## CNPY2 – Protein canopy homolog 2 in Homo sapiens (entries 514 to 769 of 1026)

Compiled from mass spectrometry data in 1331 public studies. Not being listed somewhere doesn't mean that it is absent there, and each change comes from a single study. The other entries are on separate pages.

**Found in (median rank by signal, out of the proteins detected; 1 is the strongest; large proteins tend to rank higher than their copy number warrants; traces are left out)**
A549 cells (Homo sapiens with Influenza B virus): no. 1500 of 5300 (1 study)
honeycomb cyst airway: no. 1200 of 3500 (1 study)
NIH:OVCAR-3 cells: no. 1400 of 4900 (1 study)
high-grade glioma: no. 1200 of 3500 (2 studies, 1000 to 1400)
gingiva: no. 780 of 1400 (1 study)
lymphoblastoid cells: no. 1200 of 3600 (2 studies, 1000 to 1500)
Expi293F cells: no. 1200 of 3400 (1 study)
NUGC-4 cells: no. 1000 of 2300 (1 study)
RERF-LC-KJ cells: no. 1200 of 3300 (1 study)
lymph node perfusate: no. 800 of 1500 (1 study)
HepaRG cells: no. 980 of 2200 (2 studies, 920 to 1000)
proximal colon: no. 820 of 1600 (1 study)
low-density neutrophils: no. 1200 of 3200 (1 study)
WPMY-1 cells: no. 1200 of 3100 (1 study)
SUIT-2 cells: no. 1000 of 2300 (2 studies, 890 to 1100)
epiretinal membrane: no. 710 of 1200 (1 study)
SNU-C5 cells (Homo sapiens with Escherichia coli): no. 2000 of 9100 (1 study)
foreskin fibroblasts: no. 1200 of 3000 (3 studies, 1000 to 2600)
ascending colon: no. 1000 of 2300 (1 study)
naive B cells: no. 1200 of 3300 (2 studies, 1100 to 1300)
Hs68 cells: no. 720 of 1200 (1 study)
KG-1 cells: no. 1700 of 6000 (1 study)
lung: no. 1200 of 3200 (10 studies, middle half 890 to 1400)
trophoblast stem cells: no. 1500 of 5200 (2 studies, 1200 to 1900)
carotid artery: no. 1000 of 2200 (1 study)
bronchoalveolar lavage fluid: no. 950 of 2000 (1 study)
N/TERT keratinocytes: no. 1500 of 4700 (1 study)
MDA-MB-231 cells: no. 1400 of 4200 (31 studies, middle half 1100 to 1700)
MDA-MB-468 cells: no. 1500 of 4800 (4 studies, 1200 to 2900)
oral squamous cell carcinoma: no. 1500 of 4600 (1 study)
A431/CCKBR cells: no. 1300 of 3500 (1 study)
pancreatic tumor: no. 1600 of 5100 (4 studies, 840 to 4700)
KM12 cells: no. 1600 of 5500 (2 studies, 1500 to 1700)
P12-ICHIKAWA cells: no. 1300 of 3300 (1 study)
BT-474 cells: no. 1700 of 5800 (4 studies, 830 to 3200)
placental villi: no. 1200 of 3200 (1 study)
Ramos cells: no. 1600 of 5500 (4 studies, 1500 to 2100)
fibroblasts (Homo sapiens with human cytomegalovirus): no. 1800 of 6600 (1 study)
rectal cancer: no. 1400 of 4000 (1 study)
skull bone marrow: no. 1500 of 4300 (1 study)
SUP-T1 cells: no. 1200 of 2700 (2 studies, 1000 to 1300)
HBEC3-KT cells: no. 1500 of 4600 (1 study)
SCaBER cells: no. 1600 of 5400 (1 study)
placental villi (Homo sapiens with Zika virus): no. 1300 of 3200 (1 study)
chronic lymphocytic leukemia cells: no. 1400 of 3800 (3 studies, 1200 to 2100)
ovarian clear cell carcinoma cells: no. 1800 of 6100 (1 study)
myoblasts: no. 1200 of 2700 (2 studies, 1100 to 1200)
U2OS cells: no. 1600 of 5000 (19 studies, middle half 1100 to 2000)
ARPE-19 cells: no. 1800 of 6600 (2 studies, 1200 to 2500)
hippocampal graft (Homo sapiens with Mus musculus): no. 2000 of 7600 (1 study)
synovial membrane: no. 1900 of 7000 (1 study)
naive T cells: no. 1700 of 5400 (1 study)
SNU-C5 cells: no. 2000 of 8000 (1 study)
ovarian carcinoma: no. 1500 of 4400 (1 study)
valve interstitial cells: no. 2000 of 7600 (1 study)
1321N1 cells: no. 2400 of 11000 (1 study)
NALM-6 cells: no. 2100 of 8100 (1 study)
SF188 cells: no. 1200 of 2800 (1 study)
temporal lobe: no. 1400 of 3800 (1 study)
differentiated SH-SY5Y cells: no. 850 of 1300 (1 study)
gingival crevicular fluid (Homo sapiens with microbial community): no. 1200 of 2500 (1 study)
iPSC-derived endothelial cells: no. 1900 of 6700 (1 study)
mature scar: no. 880 of 1400 (1 study)
colon submucosa/wall: no. 1300 of 3000 (1 study)
colon organoids: no. 1400 of 3300 (3 studies, 1100 to 2000)
KURAMOCHI cells: no. 1700 of 5100 (1 study)
RKO cells: no. 1800 of 5600 (8 studies, middle half 1200 to 2600)
OE19 cells: no. 1400 of 3200 (1 study)
pancreatic stroma: no. 1700 of 5300 (1 study)
NCI-H292 cells: no. 1100 of 2000 (1 study)
KG-1a cells: no. 1800 of 6000 (1 study)
UPMM3 cells: no. 1400 of 3200 (1 study)
terminal ileum: no. 940 of 1500 (1 study)
neutrophils: no. 1400 of 3200 (3 studies, 1200 to 1900)
iPSC-derived microglia: no. 1700 of 5000 (2 studies, 1500 to 1900)
breast: no. 1600 of 4200 (4 studies, 890 to 1900)
OECM-1 cells: no. 2000 of 6700 (1 study)
epidermal keratinocytes: no. 880 of 1300 (1 study)
MKN cells: no. 1100 of 2200 (1 study)
pancreatic ductal adenocarcinoma cells: no. 920 of 1400 (1 study)
temporal cortex: no. 1600 of 4300 (1 study)
sperm: no. 1600 of 4500 (6 studies, 1100 to 2400)
glioblastoma tumor: no. 1400 of 3100 (1 study)
BPH1 cells: no. 970 of 1600 (1 study)
olfactory neuroepithelial cells: no. 1300 of 2900 (1 study)
tonsil: no. 1500 of 3600 (2 studies, 1300 to 1700)
proximal tubular epithelial cells: no. 2000 of 6400 (1 study)
brain organoids (Homo sapiens with Oropouche virus): no. 1800 of 5200 (1 study)
blood platelets: no. 1100 of 1900 (2 studies, 1000 to 1100)
GSC456 glioblastoma stem cells: no. 2100 of 7000 (1 study)
perirhinal cortex: no. 1700 of 4900 (1 study)
1BR3-hTERT cells: no. 2100 of 7400 (1 study)
colon mucosa: no. 1400 of 3300 (3 studies, 770 to 1600)
GP2d cells: no. 2000 of 6200 (1 study)
bronchial epithelial cells: no. 1700 of 4600 (2 studies, 1300 to 2000)
kidney: no. 1500 of 3400 (6 studies, 910 to 2200)
CD4+CCR6+ T cells: no. 1800 of 5000 (1 study)
NUGC cells: no. 1200 of 2200 (1 study)
craniopharyngioma: no. 1500 of 3600 (1 study)
kidney cortex: no. 1700 of 4600 (2 studies, 1300 to 2100)
AML blasts: no. 1900 of 5800 (2 studies, 1200 to 2600)
mesangial cells: no. 2100 of 6800 (1 study)
HFFF-TERT fibroblasts (Homo sapiens with human cytomegalovirus): no. 1900 of 5800 (1 study)
BT12 cells: no. 1200 of 2400 (1 study)
C1R cells: no. 1200 of 2200 (1 study)
hippocampus: no. 1600 of 4200 (3 studies, 1200 to 2400)
blood neutrophils: no. 1600 of 3900 (8 studies, middle half 1200 to 1700)
exocrine pancreas parenchyma: no. 1300 of 2500 (1 study)
liver sinusoidal endothelial cells: no. 2100 of 6800 (1 study)
cancer cell lines: no. 2100 of 6900 (2 studies, 1300 to 3000)
iPSC-derived astrocytes (Homo sapiens with JC polyomavirus): no. 2200 of 7600 (1 study)
metastatic pancreatic ductal adenocarcinoma tumor: no. 2100 of 7000 (1 study)
MDA-MB-415 cells: no. 1600 of 4000 (1 study)
naive pluripotent stem cells: no. 1700 of 4300 (1 study)
medulla oblongata: no. 1400 of 2900 (1 study)
H292 cells: no. 1100 of 1700 (1 study)
OCI cells: no. 1400 of 2900 (1 study)
SKM-1 cells: no. 2000 of 6000 (1 study)
UPMM2 cells: no. 1400 of 3000 (1 study)
skull: no. 1700 of 4200 (2 studies, 1200 to 2200)
umbilical cord blood: no. 1200 of 2200 (1 study)
LNCaP-abl cells: no. 1100 of 1900 (1 study)
cerebellum: no. 1600 of 3700 (4 studies, 1400 to 1700)
pancreatic ductal adenocarcinoma xenograft (Homo sapiens with Mus musculus): no. 1400 of 2800 (1 study)
occipital artery: no. 1700 of 4200 (1 study)
platelets: no. 1500 of 3300 (6 studies, 690 to 2200)
143B cells: no. 1800 of 4500 (1 study)
temporal artery: no. 1700 of 4200 (1 study)
femoral artery: no. 1600 of 3600 (1 study)
thrombus: no. 1300 of 2300 (1 study)
Panc 10.05 cells: no. 2000 of 5500 (1 study)
Hs 578T cells: no. 2000 of 5800 (1 study)
substantia nigra: no. 1900 of 5000 (2 studies, 1400 to 2400)
thoracic aorta: no. 2200 of 6800 (1 study)
SCC61 cells: no. 1600 of 3300 (1 study)
OE33 cells: no. 1800 of 4600 (2 studies, 1500 to 2200)
MCF7 and T47D cells: no. 2300 of 7400 (1 study)
left ventricle: no. 2100 of 6200 (3 studies, 1700 to 2900)
dentate gyrus: no. 1900 of 4900 (1 study)
podocytes: no. 1400 of 2400 (1 study)
retina: no. 1800 of 4100 (2 studies, 1400 to 2100)
N/TERT-1 keratinocytes: no. 2300 of 6900 (1 study)
urothelial cells (Homo sapiens with BK polyomavirus): no. 2400 of 7500 (1 study)
BxPC-3 cells: no. 1600 of 3300 (3 studies, 910 to 1600)
cervical squamous cell carcinoma cells: no. 2200 of 6300 (1 study)
monocyte-derived dendritic cells: no. 1300 of 2100 (1 study)
olfactory mucosa: no. 1600 of 3300 (1 study)
T47D cells: no. 1800 of 4300 (8 studies, middle half 970 to 2700)
renal proximal tubular epithelial cells: no. 2400 of 7500 (1 study)
blood: no. 1600 of 3400 (1 study)
urothelial cells: no. 2400 of 7500 (1 study)
placenta barrier model: no. 2400 of 7000 (1 study)
AC16 cells (Homo sapiens with Severe acute respiratory syndrome coronavirus 2): no. 1900 of 4400 (1 study)
stem cell-derived cerebral organoids: no. 2100 of 5600 (1 study)
skin-derived mast cells: no. 1800 of 4100 (1 study)
renal proximal tubular epithelial cells (Homo sapiens with BK polyomavirus): no. 2500 of 7500 (1 study)
cerebral cortex: no. 1900 of 4600 (4 studies, 1800 to 2000)
sputum: no. 1500 of 2600 (1 study)
HMEC-1 cells: no. 1700 of 3300 (1 study)
iPSC-derived neuronal cells: no. 2500 of 7600 (1 study)
lung microvascular endothelial cells: no. 1900 of 4600 (1 study)
bone marrow stromal stem cells: no. 1800 of 3700 (1 study)
carotid atherosclerotic plaque: no. 1900 of 4400 (1 study)
HFFF-TERT fibroblasts: no. 2400 of 6900 (2 studies, 2100 to 2700)
sonicate fluid: no. 1500 of 2700 (1 study)
SW1710 cells: no. 1500 of 2500 (1 study)
LNCaP AI cells: no. 2400 of 6700 (1 study)
motor cortex: no. 1600 of 3000 (1 study)
cardiac microtissue: no. 1700 of 3300 (1 study)
myocardium: no. 2300 of 6000 (1 study)
VM-Cub-1 cells: no. 1400 of 2400 (1 study)
LM2 cells: no. 2500 of 7100 (1 study)
frontal lobe: no. 1600 of 3000 (1 study)
fibroblastic foci: no. 1500 of 2700 (1 study)
tear fluid: no. 1600 of 2900 (2 studies, 1000 to 2200)
sensorimotor cortex: no. 1700 of 3200 (1 study)
LN-18 cells: no. 1400 of 2300 (1 study)
Purkinje cells: no. 1700 of 3400 (1 study)
midbrain organoids: no. 2000 of 4400 (2 studies, 1600 to 2400)
HBLAK cells: no. 1500 of 2400 (1 study)
Burkitt lymphoma tumor: no. 2100 of 4900 (1 study)
liver spheroids: no. 2300 of 5900 (1 study)
monocytes (Homo sapiens with Zika virus): no. 1600 of 2800 (1 study)
HCC1937 cells: no. 1900 of 4100 (1 study)
nasal epithelium ALI culture (Homo sapiens with Severe acute respiratory syndrome coronavirus 2): no. 2000 of 4300 (1 study)
HFFF-TERT fibroblasts (Homo sapiens with Vaccinia virus): no. 2500 of 6900 (2 studies, 2300 to 2800)
BT-20 cells: no. 2400 of 6000 (2 studies, 1900 to 2900)
SiHa cells (Homo sapiens with Human papillomavirus type 16): no. 1900 of 3900 (1 study)
TEX cells: no. 2500 of 6800 (1 study)
C-28/I2 cells: no. 1900 of 3800 (1 study)
3D bone model: no. 1800 of 3300 (1 study)
middle temporal gyrus: no. 1700 of 3200 (1 study)
testis: no. 1900 of 3900 (2 studies, 520 to 3300)
interventricular septum: no. 2300 of 5400 (1 study)
pelvis bone marrow: no. 2300 of 5500 (1 study)
right atrium: no. 2200 of 5200 (2 studies, 1600 to 2900)
NCI-H1568 cells: no. 2700 of 7200 (1 study)
HFE145 cells: no. 1500 of 2400 (1 study)
articular cartilage: no. 2000 of 3800 (2 studies, 220 to 3700)
anus: no. 1600 of 2600 (1 study)
peripheral blood mononuclear cells: no. 2500 of 6100 (4 studies, 1000 to 3800)
white matter: no. 2300 of 5200 (2 studies, 1400 to 3200)
skeletal muscle fibers: no. 1600 of 2400 (3 studies, 1300 to 2200)
BT-549 cells: no. 2500 of 5900 (4 studies, 540 to 3300)
stratum corneum: no. 1900 of 3500 (1 study)
cardiac fibroblasts: no. 2000 of 3900 (1 study)
conventional CD4+ T cells: no. 1800 of 3000 (1 study)
RT-112 cells: no. 1600 of 2600 (2 studies, 1600 to 1700)
nasal epithelium ALI culture: no. 2100 of 4300 (1 study)
frontal cortex: no. 2000 of 3900 (4 studies, 1800 to 2600)
KBM-7 cells: no. 2800 of 7500 (1 study)
regulatory T cells: no. 1800 of 3100 (1 study)
right atrial appendage: no. 2000 of 3900 (1 study)
HFFF2 cells (Homo sapiens with Human betaherpesvirus 5): no. 2700 of 6800 (1 study)
H1792 cells: no. 1800 of 2900 (1 study)
brainstem: no. 2100 of 4000 (1 study)
meninges: no. 1700 of 2800 (2 studies, 1500 to 1900)
fibroblasts (Homo sapiens with Human betaherpesvirus 5): no. 2700 of 6900 (1 study)
kidney tubulointerstitium: no. 2700 of 6800 (1 study)
OVCAR-8 cells: no. 2700 of 6300 (2 studies, 860 to 4500)
heart: no. 2200 of 4200 (3 studies, 1100 to 3000)
HLE-B3 cells: no. 2300 of 4600 (1 study)
left ventricle myocardium: no. 1800 of 2800 (1 study)
CD8+ T cell clones: no. 1800 of 2800 (1 study)
activated CD4+ T cells: no. 2000 of 3400 (1 study)
skin: no. 2100 of 3700 (5 studies, 990 to 2600)
olfactory bulb: no. 1800 of 2700 (1 study)
WI-38 cells: no. 1800 of 2500 (1 study)
IMR-90 cells: no. 3000 of 7500 (1 study)
HaCaT cells (Homo sapiens with Human alphaherpesvirus 1): no. 2700 of 5800 (1 study)
A549-hACE2 cells: no. 2900 of 6700 (1 study)
skeletal muscle: no. 2400 of 4400 (4 studies, 1800 to 3200)
MDA-MB-231-LM2 cells: no. 2700 of 5600 (1 study)
PC-3 and PC-3M cells: no. 1800 of 2600 (1 study)
A549-hACE2 cells (Homo sapiens with Severe acute respiratory syndrome coronavirus 2): no. 2900 of 6700 (1 study)
mammary epithelial and breast cancer cell lines: no. 2300 of 4300 (1 study)
limbal epithelial stem cells: no. 2300 of 4100 (1 study)
CD8+ CAR-T cells: no. 2900 of 6400 (1 study)
HFFF2 cells: no. 2900 of 6700 (1 study)
dorsolateral prefrontal cortex: no. 1900 of 2800 (1 study)
OKF6/TERT1 cells: no. 2400 of 4100 (1 study)
NCI-H838 cells: no. 2100 of 3100 (1 study)
2-cell embryo: no. 2900 of 6100 (1 study)
SW1990 cells: no. 3100 of 7000 (1 study)
HFFF-TERT fibroblasts (Homo sapiens with Human betaherpesvirus 5): no. 3100 of 7000 (2 studies, 3100 to 3200)
induced regulatory T cells: no. 2200 of 3500 (1 study)
stem cell-derived cardiomyocyte aggregates: no. 2400 of 4000 (1 study)
prostate tumor orthograft (Homo sapiens with Mus musculus): no. 2100 of 3100 (1 study)
BEAS-2B cells: no. 2800 of 5100 (2 studies, 610 to 4900)
blastocyst: no. 2900 of 5800 (1 study)
vertebra bone marrow: no. 2800 of 5400 (1 study)
SaOS-2 cells: no. 3200 of 7000 (1 study)
heart left ventricle: no. 3200 of 6800 (2 studies)
HFF cells infected with parasites (Toxoplasma gondii with Homo sapiens): no. 2500 of 4000 (1 study)
THP-1 macrophages (Homo sapiens with Vaccinia virus): no. 3400 of 7200 (1 study)
TIG-3 cells: no. 3300 of 6700 (1 study)